**Pseudomonas aeruginosa PA0181 (Probable transcriptional regulator)**

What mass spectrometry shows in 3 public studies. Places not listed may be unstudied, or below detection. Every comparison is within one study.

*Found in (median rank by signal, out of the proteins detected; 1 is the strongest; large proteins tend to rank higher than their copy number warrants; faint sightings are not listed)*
  cultured cells: rank 2000 of 3000 (2 studies, 1700 to 2200)
  cultured cells (Pseudomonas aeruginosa with Pseudomonas phage WCHPA-P1): rank 2300 of 3400 (1 study)

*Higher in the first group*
  oxaborole-resistant mutant 7 vs wild type [Pseudomonas aeruginosa cultured in LB medium to early stationary phase]: 1.6× (n=4)
  oxaborole-resistant mutant 11 vs wild type [Pseudomonas aeruginosa cultured in LB medium to early stationary phase]: 1.6× (n=4)